NPM1 Nucleophosmin isoform 3 in Callithrix jacchus

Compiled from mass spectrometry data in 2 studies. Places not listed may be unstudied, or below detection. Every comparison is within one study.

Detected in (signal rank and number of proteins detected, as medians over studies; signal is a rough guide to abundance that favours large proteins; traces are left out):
testis | #69 of 2500 (1 study)
testicular peritubular cells | #91 of 2200 (1 study)

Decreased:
bleomycin (25 µg/ml, 24 h, analysed after 10 days) vs DMSO vehicle — immortalized marmoset testicular peritubular cells (iMKTPC) in culture — 1.9-fold (n=4)